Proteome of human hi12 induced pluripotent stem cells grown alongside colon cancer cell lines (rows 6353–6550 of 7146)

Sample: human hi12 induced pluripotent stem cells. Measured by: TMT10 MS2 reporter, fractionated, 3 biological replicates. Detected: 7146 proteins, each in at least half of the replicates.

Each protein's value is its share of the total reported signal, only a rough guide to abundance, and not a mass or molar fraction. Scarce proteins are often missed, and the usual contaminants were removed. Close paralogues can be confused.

{"Symbol": "C9orf40", "Accession": "Q8IXQ3", "Protein": "Uncharacterized protein C9orf40", "Share (ppm)": 13}
{"Symbol": "CDK4", "Accession": "P11802", "Protein": "Cyclin-dependent kinase 4", "Share (ppm)": 13}
{"Symbol": "ASNSD1", "Accession": "U3KQP1", "Protein": "", "Share (ppm)": 13}
{"Symbol": "RMND1", "Accession": "Q9NWS8", "Protein": "Required for meiotic nuclear division protein 1 homolog", "Share (ppm)": 13}
{"Symbol": "BORCS6", "Accession": "Q96GS4", "Protein": "BLOC-1-related complex subunit 6", "Share (ppm)": 13}
{"Symbol": "DNAJC12", "Accession": "Q9UKB3", "Protein": "DnaJ homolog subfamily C member 12", "Share (ppm)": 13}
{"Symbol": "CDKN2A", "Accession": "Q8N726", "Protein": "Tumor suppressor ARF", "Share (ppm)": 13}
{"Symbol": "PRDM10", "Accession": "Q9NQV6", "Protein": "PR domain zinc finger protein 10", "Share (ppm)": 13}
{"Symbol": "TMEM102", "Accession": "Q8N9M5", "Protein": "Transmembrane protein 102", "Share (ppm)": 13}
{"Symbol": "KDF1", "Accession": "Q8NAX2", "Protein": "Keratinocyte differentiation factor 1", "Share (ppm)": 13}
{"Symbol": "FLYWCH2", "Accession": "Q96CP2", "Protein": "FLYWCH family member 2", "Share (ppm)": 13}
{"Symbol": "MAST4", "Accession": "O15021", "Protein": "Microtubule-associated serine/threonine-protein kinase 4", "Share (ppm)": 13}
{"Symbol": "ZNF865", "Accession": "P0CJ78", "Protein": "Zinc finger protein 865", "Share (ppm)": 13}
{"Symbol": "BCL7A", "Accession": "Q4VC05", "Protein": "B-cell CLL/lymphoma 7 protein family member A", "Share (ppm)": 13}
{"Symbol": "EHHADH", "Accession": "Q08426", "Protein": "Peroxisomal bifunctional enzyme", "Share (ppm)": 13}
{"Symbol": "NMNAT1", "Accession": "Q9HAN9", "Protein": "Nicotinamide/nicotinic acid mononucleotide adenylyltransferase 1", "Share (ppm)": 13}
{"Symbol": "ARMCX5", "Accession": "Q6P1M9", "Protein": "Armadillo repeat-containing X-linked protein 5", "Share (ppm)": 13}
{"Symbol": "SPATA13", "Accession": "Q96N96", "Protein": "Spermatogenesis-associated protein 13", "Share (ppm)": 13}
{"Symbol": "WDR13", "Accession": "Q9H1Z4", "Protein": "WD repeat-containing protein 13", "Share (ppm)": 13}
{"Symbol": "HSD17B11", "Accession": "Q8NBQ5", "Protein": "Estradiol 17-beta-dehydrogenase 11", "Share (ppm)": 13}
{"Symbol": "GDE1", "Accession": "Q9NZC3", "Protein": "Glycerophosphodiester phosphodiesterase 1", "Share (ppm)": 13}
{"Symbol": "NFATC2IP", "Accession": "Q8NCF5", "Protein": "NFATC2-interacting protein", "Share (ppm)": 13}
{"Symbol": "SIRT2", "Accession": "Q8IXJ6", "Protein": "NAD-dependent protein deacetylase sirtuin-2", "Share (ppm)": 13}
{"Symbol": "CCDC97", "Accession": "Q96F63", "Protein": "Coiled-coil domain-containing protein 97", "Share (ppm)": 13}
{"Symbol": "TBCK", "Accession": "Q8TEA7", "Protein": "TBC domain-containing protein kinase-like protein", "Share (ppm)": 13}
{"Symbol": "GAMT", "Accession": "Q14353", "Protein": "Guanidinoacetate N-methyltransferase", "Share (ppm)": 13}
{"Symbol": "BRMS1", "Accession": "Q9HCU9", "Protein": "Breast cancer metastasis-suppressor 1", "Share (ppm)": 13}
{"Symbol": "RPP40", "Accession": "O75818", "Protein": "Ribonuclease P protein subunit p40", "Share (ppm)": 12}
{"Symbol": "GTF3A", "Accession": "Q92664", "Protein": "Transcription factor IIIA", "Share (ppm)": 12}
{"Symbol": "PRMT6", "Accession": "Q96LA8", "Protein": "Protein arginine N-methyltransferase 6", "Share (ppm)": 12}
{"Symbol": "CABLES1", "Accession": "Q8TDN4", "Protein": "CDK5 and ABL1 enzyme substrate 1", "Share (ppm)": 12}
{"Symbol": "PPP1R12B", "Accession": "O60237", "Protein": "Protein phosphatase 1 regulatory subunit 12B", "Share (ppm)": 12}
{"Symbol": "POLE2", "Accession": "P56282", "Protein": "DNA polymerase epsilon subunit 2", "Share (ppm)": 12}
{"Symbol": "AFM", "Accession": "P43652", "Protein": "Afamin", "Share (ppm)": 12}
{"Symbol": "NUMBL", "Accession": "Q9Y6R0", "Protein": "Numb-like protein", "Share (ppm)": 12}
{"Symbol": "SAV1", "Accession": "Q9H4B6", "Protein": "Protein salvador homolog 1", "Share (ppm)": 12}
{"Symbol": "TRAPPC9", "Accession": "Q96Q05", "Protein": "Trafficking protein particle complex subunit 9", "Share (ppm)": 12}
{"Symbol": "TUSC1", "Accession": "Q2TAM9", "Protein": "Tumor suppressor candidate gene 1 protein", "Share (ppm)": 12}
{"Symbol": "MKRN1", "Accession": "Q9UHC7", "Protein": "E3 ubiquitin-protein ligase makorin-1", "Share (ppm)": 12}
{"Symbol": "ALG9", "Accession": "Q9H6U8", "Protein": "Alpha-1,2-mannosyltransferase ALG9", "Share (ppm)": 12}
{"Symbol": "TUBGCP4", "Accession": "Q9UGJ1", "Protein": "Gamma-tubulin complex component 4", "Share (ppm)": 12}
{"Symbol": "PLCB4", "Accession": "Q15147", "Protein": "1-phosphatidylinositol 4,5-bisphosphate phosphodiesterase beta-4", "Share (ppm)": 12}
{"Symbol": "DYNLT1", "Accession": "P63172", "Protein": "Dynein light chain Tctex-type 1", "Share (ppm)": 12}
{"Symbol": "CORO2B", "Accession": "Q9UQ03", "Protein": "Coronin-2B", "Share (ppm)": 12}
{"Symbol": "TRIM14", "Accession": "Q14142", "Protein": "Tripartite motif-containing protein 14", "Share (ppm)": 12}
{"Symbol": "ZDHHC6", "Accession": "Q9H6R6", "Protein": "Palmitoyltransferase ZDHHC6", "Share (ppm)": 12}
{"Symbol": "LYRM2", "Accession": "Q9NU23", "Protein": "LYR motif-containing protein 2", "Share (ppm)": 12}
{"Symbol": "PARP9", "Accession": "Q8IXQ6", "Protein": "Protein mono-ADP-ribosyltransferase PARP9", "Share (ppm)": 12}
{"Symbol": "SAR1B", "Accession": "Q9Y6B6", "Protein": "Small COPII coat GTPase SAR1B", "Share (ppm)": 12}
{"Symbol": "BBS7", "Accession": "Q8IWZ6", "Protein": "BBSome complex member BBS7", "Share (ppm)": 12}
{"Symbol": "SLC35E1", "Accession": "Q96K37", "Protein": "Solute carrier family 35 member E1", "Share (ppm)": 12}
{"Symbol": "NKAP", "Accession": "Q8N5F7", "Protein": "NF-kappa-B-activating protein", "Share (ppm)": 12}
{"Symbol": "LAMTOR4", "Accession": "Q0VGL1", "Protein": "Ragulator complex protein LAMTOR4", "Share (ppm)": 12}
{"Symbol": "FGFR4", "Accession": "P22455", "Protein": "Fibroblast growth factor receptor 4", "Share (ppm)": 12}
{"Symbol": "BCKDHB", "Accession": "P21953", "Protein": "2-oxoisovalerate dehydrogenase subunit beta, mitochondrial", "Share (ppm)": 12}
{"Symbol": "ELOF1", "Accession": "P60002", "Protein": "Transcription elongation factor 1 homolog", "Share (ppm)": 12}
{"Symbol": "TMUB1", "Accession": "Q9BVT8", "Protein": "Transmembrane and ubiquitin-like domain-containing protein 1", "Share (ppm)": 12}
{"Symbol": "DUSP3", "Accession": "P51452", "Protein": "Dual specificity protein phosphatase 3", "Share (ppm)": 12}
{"Symbol": "CYB5R4", "Accession": "Q7L1T6", "Protein": "Cytochrome b5 reductase 4", "Share (ppm)": 12}
{"Symbol": "ASPHD2", "Accession": "Q6ICH7", "Protein": "Aspartate beta-hydroxylase domain-containing protein 2", "Share (ppm)": 12}
{"Symbol": "MTM1", "Accession": "Q13496", "Protein": "Myotubularin", "Share (ppm)": 12}
{"Symbol": "GLCCI1", "Accession": "Q86VQ1", "Protein": "Glucocorticoid-induced transcript 1 protein", "Share (ppm)": 12}
{"Symbol": "SMG5", "Accession": "Q9UPR3", "Protein": "Nonsense-mediated mRNA decay factor SMG5", "Share (ppm)": 12}
{"Symbol": "RMI1", "Accession": "Q9H9A7", "Protein": "RecQ-mediated genome instability protein 1", "Share (ppm)": 12}
{"Symbol": "TLE5", "Accession": "Q08117", "Protein": "TLE family member 5", "Share (ppm)": 12}
{"Symbol": "DCAF10", "Accession": "Q5QP82", "Protein": "DDB1- and CUL4-associated factor 10", "Share (ppm)": 12}
{"Symbol": "TNFRSF1A", "Accession": "P19438", "Protein": "Tumor necrosis factor receptor superfamily member 1A", "Share (ppm)": 12}
{"Symbol": "JMJD6", "Accession": "Q6NYC1", "Protein": "Bifunctional arginine demethylase and lysyl-hydroxylase JMJD6", "Share (ppm)": 12}
{"Symbol": "ARRDC1", "Accession": "Q8N5I2", "Protein": "Arrestin domain-containing protein 1", "Share (ppm)": 12}
{"Symbol": "LYSMD1", "Accession": "Q96S90", "Protein": "LysM and putative peptidoglycan-binding domain-containing protein 1", "Share (ppm)": 12}
{"Symbol": "MAPRE3", "Accession": "Q9UPY8", "Protein": "Microtubule-associated protein RP/EB family member 3", "Share (ppm)": 12}
{"Symbol": "VASH2", "Accession": "Q86V25", "Protein": "Tubulinyl-Tyr carboxypeptidase 2", "Share (ppm)": 12}
{"Symbol": "IFIH1", "Accession": "Q9BYX4", "Protein": "Interferon-induced helicase C domain-containing protein 1", "Share (ppm)": 12}
{"Symbol": "STX16", "Accession": "O14662", "Protein": "Syntaxin-16", "Share (ppm)": 12}
{"Symbol": "GRAMD1B", "Accession": "Q3KR37", "Protein": "Protein Aster-B", "Share (ppm)": 12}
{"Symbol": "NOL4L/NOL4", "Accession": "Q96MY1", "Protein": "Nucleolar protein 4-like", "Share (ppm)": 12}
{"Symbol": "CCNE1", "Accession": "P24864", "Protein": "G1/S-specific cyclin-E1", "Share (ppm)": 12}
{"Symbol": "ZXDC", "Accession": "Q2QGD7", "Protein": "Zinc finger protein ZXDC", "Share (ppm)": 12}
{"Symbol": "SLFN5", "Accession": "Q08AF3", "Protein": "Schlafen family member 5", "Share (ppm)": 12}
{"Symbol": "FOXO3/FOXO6", "Accession": "O43524", "Protein": "Forkhead box protein O3", "Share (ppm)": 12}
{"Symbol": "SLC27A1", "Accession": "Q6PCB7", "Protein": "Long-chain fatty acid transport protein 1", "Share (ppm)": 12}
{"Symbol": "SLC35F6", "Accession": "Q8N357", "Protein": "Solute carrier family 35 member F6", "Share (ppm)": 12}
{"Symbol": "DNAJB2", "Accession": "P25686", "Protein": "DnaJ homolog subfamily B member 2", "Share (ppm)": 12}
{"Symbol": "CIAO2B", "Accession": "Q9Y3D0", "Protein": "Cytosolic iron-sulfur assembly component 2B", "Share (ppm)": 12}
{"Symbol": "TACSTD2", "Accession": "P09758", "Protein": "Tumor-associated calcium signal transducer 2", "Share (ppm)": 12}
{"Symbol": "DAB2", "Accession": "P98082", "Protein": "Disabled homolog 2", "Share (ppm)": 12}
{"Symbol": "RP9", "Accession": "Q8TA86", "Protein": "Retinitis pigmentosa 9 protein", "Share (ppm)": 11}
{"Symbol": "ALAD", "Accession": "P13716", "Protein": "Delta-aminolevulinic acid dehydratase", "Share (ppm)": 11}
{"Symbol": "SIK3", "Accession": "Q9Y2K2", "Protein": "Serine/threonine-protein kinase SIK3", "Share (ppm)": 11}
{"Symbol": "UPRT", "Accession": "Q96BW1", "Protein": "Uracil phosphoribosyltransferase homolog", "Share (ppm)": 11}
{"Symbol": "MMS22L", "Accession": "Q6ZRQ5", "Protein": "Protein MMS22-like", "Share (ppm)": 11}
{"Symbol": "COBLL1", "Accession": "Q53SF7", "Protein": "Cordon-bleu protein-like 1", "Share (ppm)": 11}
{"Symbol": "CDK5", "Accession": "Q00535", "Protein": "Cyclin-dependent kinase 5", "Share (ppm)": 11}
{"Symbol": "LPCAT4", "Accession": "Q643R3", "Protein": "Lysophospholipid acyltransferase LPCAT4", "Share (ppm)": 11}
{"Symbol": "LCOR", "Accession": "Q96JN0", "Protein": "Ligand-dependent corepressor", "Share (ppm)": 11}
{"Symbol": "EMSY", "Accession": "Q7Z589", "Protein": "BRCA2-interacting transcriptional repressor EMSY", "Share (ppm)": 11}
{"Symbol": "SAMD4A", "Accession": "Q9UPU9", "Protein": "Protein Smaug homolog 1", "Share (ppm)": 11}
{"Symbol": "FAM20B", "Accession": "O75063", "Protein": "Glycosaminoglycan xylosylkinase", "Share (ppm)": 11}
{"Symbol": "LIPE", "Accession": "Q05469", "Protein": "Hormone-sensitive lipase", "Share (ppm)": 11}
{"Symbol": "EPB41L4B", "Accession": "Q9H329", "Protein": "Band 4.1-like protein 4B", "Share (ppm)": 11}
{"Symbol": "LRRCC1", "Accession": "Q9C099", "Protein": "Leucine-rich repeat and coiled-coil domain-containing protein 1", "Share (ppm)": 11}
{"Symbol": "SLC25A33/SLC25A36", "Accession": "Q9BSK2", "Protein": "Solute carrier family 25 member 33", "Share (ppm)": 11}
{"Symbol": "LRIG1", "Accession": "Q96JA1", "Protein": "Leucine-rich repeats and immunoglobulin-like domains protein 1", "Share (ppm)": 11}
{"Symbol": "COL17A1", "Accession": "Q9UMD9", "Protein": "Collagen alpha-1(XVII) chain", "Share (ppm)": 11}
{"Symbol": "H6PD", "Accession": "O95479", "Protein": "GDH/6PGL endoplasmic bifunctional protein", "Share (ppm)": 11}
{"Symbol": "ANO8", "Accession": "Q9HCE9", "Protein": "Anoctamin-8", "Share (ppm)": 11}
{"Symbol": "CDC42EP5", "Accession": "Q6NZY7", "Protein": "Cdc42 effector protein 5", "Share (ppm)": 11}
{"Symbol": "DCP2", "Accession": "Q8IU60", "Protein": "m7GpppN-mRNA hydrolase", "Share (ppm)": 11}
{"Symbol": "PRKAR1B", "Accession": "P31321", "Protein": "cAMP-dependent protein kinase type I-beta regulatory subunit", "Share (ppm)": 11}
{"Symbol": "TMED5", "Accession": "Q9Y3A6", "Protein": "Transmembrane emp24 domain-containing protein 5", "Share (ppm)": 11}
{"Symbol": "DUSP11", "Accession": "O75319", "Protein": "RNA/RNP complex-1-interacting phosphatase", "Share (ppm)": 11}
{"Symbol": "NPM3", "Accession": "O75607", "Protein": "Nucleoplasmin-3", "Share (ppm)": 11}
{"Symbol": "UBE2B", "Accession": "P63146", "Protein": "Ubiquitin-conjugating enzyme E2 B", "Share (ppm)": 11}
{"Symbol": "LYRM1", "Accession": "O43325", "Protein": "LYR motif-containing protein 1", "Share (ppm)": 11}
{"Symbol": "STARD4", "Accession": "Q96DR4", "Protein": "StAR-related lipid transfer protein 4", "Share (ppm)": 11}
{"Symbol": "LETMD1", "Accession": "Q6P1Q0", "Protein": "LETM1 domain-containing protein 1", "Share (ppm)": 11}
{"Symbol": "TMEM161A", "Accession": "Q9NX61", "Protein": "Transmembrane protein 161A", "Share (ppm)": 11}
{"Symbol": "RBM23", "Accession": "Q86U06", "Protein": "Probable RNA-binding protein 23", "Share (ppm)": 11}
{"Symbol": "MMP2", "Accession": "P08253", "Protein": "72 kDa type IV collagenase", "Share (ppm)": 11}
{"Symbol": "ITGA1", "Accession": "P56199", "Protein": "Integrin alpha-1", "Share (ppm)": 11}
{"Symbol": "BTBD10", "Accession": "Q9BSF8", "Protein": "BTB/POZ domain-containing protein 10", "Share (ppm)": 11}
{"Symbol": "LSM3", "Accession": "P62310", "Protein": "U6 snRNA-associated Sm-like protein LSm3", "Share (ppm)": 11}
{"Symbol": "MMAA", "Accession": "Q8IVH4", "Protein": "Methylmalonic aciduria type A protein, mitochondrial", "Share (ppm)": 11}
{"Symbol": "PLSCR3", "Accession": "Q9NRY6", "Protein": "Phospholipid scramblase 3", "Share (ppm)": 11}
{"Symbol": "OPA3", "Accession": "Q9H6K4", "Protein": "Optic atrophy 3 protein", "Share (ppm)": 11}
{"Symbol": "PLEKHF2", "Accession": "Q9H8W4", "Protein": "Pleckstrin homology domain-containing family F member 2", "Share (ppm)": 11}
{"Symbol": "MLST8", "Accession": "Q9BVC4", "Protein": "Target of rapamycin complex subunit LST8", "Share (ppm)": 11}
{"Symbol": "MSANTD3", "Accession": "Q96H12", "Protein": "Myb/SANT-like DNA-binding domain-containing protein 3", "Share (ppm)": 11}
{"Symbol": "ASF1B", "Accession": "Q9NVP2", "Protein": "Histone chaperone ASF1B", "Share (ppm)": 11}
{"Symbol": "SLC17A5", "Accession": "Q9NRA2", "Protein": "Sialin", "Share (ppm)": 11}
{"Symbol": "PDE3B", "Accession": "Q13370", "Protein": "cGMP-inhibited 3',5'-cyclic phosphodiesterase 3B", "Share (ppm)": 11}
{"Symbol": "MBP", "Accession": "P02686", "Protein": "Myelin basic protein", "Share (ppm)": 11}
{"Symbol": "GMEB1", "Accession": "Q9Y692", "Protein": "Glucocorticoid modulatory element-binding protein 1", "Share (ppm)": 11}
{"Symbol": "MDP1", "Accession": "Q86V88", "Protein": "Magnesium-dependent phosphatase 1", "Share (ppm)": 11}
{"Symbol": "NDFIP2", "Accession": "Q9NV92", "Protein": "NEDD4 family-interacting protein 2", "Share (ppm)": 11}
{"Symbol": "SULT1A4/SULT1A3/SULT1A1", "Accession": "P0DMN0", "Protein": "Sulfotransferase 1A4", "Share (ppm)": 11}
{"Symbol": "TBC1D31", "Accession": "Q96DN5", "Protein": "TBC1 domain family member 31", "Share (ppm)": 11}
{"Symbol": "MAN1A1", "Accession": "P33908", "Protein": "Mannosyl-oligosaccharide 1,2-alpha-mannosidase IA", "Share (ppm)": 11}
{"Symbol": "NAB1", "Accession": "Q13506", "Protein": "NGFI-A-binding protein 1", "Share (ppm)": 11}
{"Symbol": "ARHGEF19", "Accession": "Q8IW93", "Protein": "Rho guanine nucleotide exchange factor 19", "Share (ppm)": 11}
{"Symbol": "FSAF1", "Accession": "Q8NDD1", "Protein": "40S small subunit processome assembly factor 1", "Share (ppm)": 11}
{"Symbol": "PNPO", "Accession": "Q9NVS9", "Protein": "Pyridoxine-5'-phosphate oxidase", "Share (ppm)": 11}
{"Symbol": "ITGA5", "Accession": "P08648", "Protein": "Integrin alpha-5", "Share (ppm)": 11}
{"Symbol": "MED10", "Accession": "Q9BTT4", "Protein": "Mediator of RNA polymerase II transcription subunit 10", "Share (ppm)": 11}
{"Symbol": "GMPR", "Accession": "P36959", "Protein": "GMP reductase 1", "Share (ppm)": 11}
{"Symbol": "PLEKHA4", "Accession": "Q9H4M7", "Protein": "Pleckstrin homology domain-containing family A member 4", "Share (ppm)": 11}
{"Symbol": "ABHD3", "Accession": "Q8WU67", "Protein": "Phospholipase ABHD3", "Share (ppm)": 11}
{"Symbol": "NDUFA11", "Accession": "Q86Y39", "Protein": "NADH dehydrogenase [ubiquinone] 1 alpha subcomplex subunit 11", "Share (ppm)": 11}
{"Symbol": "COMMD1", "Accession": "Q8N668", "Protein": "COMM domain-containing protein 1", "Share (ppm)": 11}
{"Symbol": "MYO7A", "Accession": "Q13402", "Protein": "Unconventional myosin-VIIa", "Share (ppm)": 11}
{"Symbol": "ZFPL1", "Accession": "O95159", "Protein": "Zinc finger protein-like 1", "Share (ppm)": 11}
{"Symbol": "SLC9A7", "Accession": "Q96T83", "Protein": "Sodium/hydrogen exchanger 7", "Share (ppm)": 11}
{"Symbol": "AP5S1", "Accession": "Q9NUS5", "Protein": "AP-5 complex subunit sigma-1", "Share (ppm)": 11}
{"Symbol": "FBH1", "Accession": "Q8NFZ0", "Protein": "F-box DNA helicase 1", "Share (ppm)": 11}
{"Symbol": "SFT2D3", "Accession": "Q587I9", "Protein": "Vesicle transport protein SFT2C", "Share (ppm)": 11}
{"Symbol": "ARHGAP10", "Accession": "A1A4S6", "Protein": "Rho GTPase-activating protein 10", "Share (ppm)": 11}
{"Symbol": "DCAKD", "Accession": "Q8WVC6", "Protein": "Dephospho-CoA kinase domain-containing protein", "Share (ppm)": 11}
{"Symbol": "CENPX", "Accession": "A8MT69", "Protein": "Centromere protein X", "Share (ppm)": 11}
{"Symbol": "RABIF", "Accession": "P47224", "Protein": "Guanine nucleotide exchange factor MSS4", "Share (ppm)": 10}
{"Symbol": "SLC30A7", "Accession": "Q8NEW0", "Protein": "Zinc transporter 7", "Share (ppm)": 10}
{"Symbol": "MKRN2", "Accession": "Q9H000", "Protein": "E3 ubiquitin-protein ligase makorin-2", "Share (ppm)": 10}
{"Symbol": "MXRA5", "Accession": "Q9NR99", "Protein": "Matrix-remodeling-associated protein 5", "Share (ppm)": 10}
{"Symbol": "IFT56", "Accession": "A0AVF1", "Protein": "Intraflagellar transport protein 56", "Share (ppm)": 10}
{"Symbol": "CASP7", "Accession": "P55210", "Protein": "Caspase-7", "Share (ppm)": 10}
{"Symbol": "SPIRE1", "Accession": "Q08AE8", "Protein": "Protein spire homolog 1", "Share (ppm)": 10}
{"Symbol": "GCAT", "Accession": "O75600", "Protein": "2-amino-3-ketobutyrate coenzyme A ligase, mitochondrial", "Share (ppm)": 10}
{"Symbol": "RGS19/RGS17/RGS20", "Accession": "P49795", "Protein": "Regulator of G-protein signaling 19", "Share (ppm)": 10}
{"Symbol": "UGT1A6/UGT1A8/UGT1A7/…", "Accession": "P19224", "Protein": "UDP-glucuronosyltransferase 1A6", "Share (ppm)": 10}
{"Symbol": "CHFR", "Accession": "Q96EP1", "Protein": "E3 ubiquitin-protein ligase CHFR", "Share (ppm)": 10}
{"Symbol": "IRAK1", "Accession": "P51617", "Protein": "Interleukin-1 receptor-associated kinase 1", "Share (ppm)": 10}
{"Symbol": "CCDC134", "Accession": "Q9H6E4", "Protein": "Coiled-coil domain-containing protein 134", "Share (ppm)": 10}
{"Symbol": "MOCOS", "Accession": "Q96EN8", "Protein": "Molybdenum cofactor sulfurase", "Share (ppm)": 10}
{"Symbol": "RND3", "Accession": "P61587", "Protein": "Rho-related GTP-binding protein RhoE", "Share (ppm)": 10}
{"Symbol": "ALG6", "Accession": "Q9Y672", "Protein": "Dolichyl pyrophosphate Man9GlcNAc2 alpha-1,3-glucosyltransferase", "Share (ppm)": 10}
{"Symbol": "ANKRD54", "Accession": "Q6NXT1", "Protein": "Ankyrin repeat domain-containing protein 54", "Share (ppm)": 10}
{"Symbol": "CAMK1D", "Accession": "Q8IU85", "Protein": "Calcium/calmodulin-dependent protein kinase type 1D", "Share (ppm)": 10}
{"Symbol": "ZBTB48", "Accession": "P10074", "Protein": "Zinc finger and BTB domain-containing protein 48", "Share (ppm)": 10}
{"Symbol": "TESC", "Accession": "Q96BS2", "Protein": "Calcineurin B homologous protein 3", "Share (ppm)": 10}
{"Symbol": "EEF1AKMT1", "Accession": "Q8WVE0", "Protein": "EEF1A lysine methyltransferase 1", "Share (ppm)": 10}
{"Symbol": "CBR3", "Accession": "O75828", "Protein": "Carbonyl reductase [NADPH] 3", "Share (ppm)": 10}
{"Symbol": "FBXO45", "Accession": "P0C2W1", "Protein": "F-box/SPRY domain-containing protein 1", "Share (ppm)": 10}
{"Symbol": "MRPL42", "Accession": "Q9Y6G3", "Protein": "Large ribosomal subunit protein mL42", "Share (ppm)": 10}
{"Symbol": "PRDM15", "Accession": "P57071", "Protein": "PR domain zinc finger protein 15", "Share (ppm)": 10}
{"Symbol": "RPGRIP1L", "Accession": "Q68CZ1", "Protein": "Protein fantom", "Share (ppm)": 10}
{"Symbol": "LMBRD1", "Accession": "Q9NUN5", "Protein": "Lysosomal cobalamin transport escort protein LMBD1", "Share (ppm)": 10}
{"Symbol": "ODF2", "Accession": "Q5BJF6", "Protein": "Outer dense fiber protein 2", "Share (ppm)": 10}
{"Symbol": "TMEM205", "Accession": "Q6UW68", "Protein": "Transmembrane protein 205", "Share (ppm)": 10}
{"Symbol": "PLCD1", "Accession": "P51178", "Protein": "1-phosphatidylinositol 4,5-bisphosphate phosphodiesterase delta-1", "Share (ppm)": 10}
{"Symbol": "MAFF", "Accession": "Q9ULX9", "Protein": "Transcription factor MafF", "Share (ppm)": 10}
{"Symbol": "TTN", "Accession": "Q8WZ42", "Protein": "Titin", "Share (ppm)": 10}
{"Symbol": "NKAPD1", "Accession": "Q6ZUT1", "Protein": "Uncharacterized protein NKAPD1", "Share (ppm)": 10}
{"Symbol": "NCBP2AS2", "Accession": "Q69YL0", "Protein": "Protein NCBP2AS2", "Share (ppm)": 10}
{"Symbol": "TTC3", "Accession": "P53804", "Protein": "E3 ubiquitin-protein ligase TTC3", "Share (ppm)": 10}
{"Symbol": "ARL5B/ARL5A", "Accession": "Q96KC2", "Protein": "ADP-ribosylation factor-like protein 5B", "Share (ppm)": 10}
{"Symbol": "YIF1A", "Accession": "O95070", "Protein": "Protein YIF1A", "Share (ppm)": 10}
{"Symbol": "ZFP1", "Accession": "Q6P2D0", "Protein": "Zinc finger protein 1 homolog", "Share (ppm)": 10}
{"Symbol": "LYSMD2", "Accession": "Q8IV50", "Protein": "LysM and putative peptidoglycan-binding domain-containing protein 2", "Share (ppm)": 10}
{"Symbol": "DOP1A", "Accession": "Q5JWR5", "Protein": "Protein DOP1A", "Share (ppm)": 10}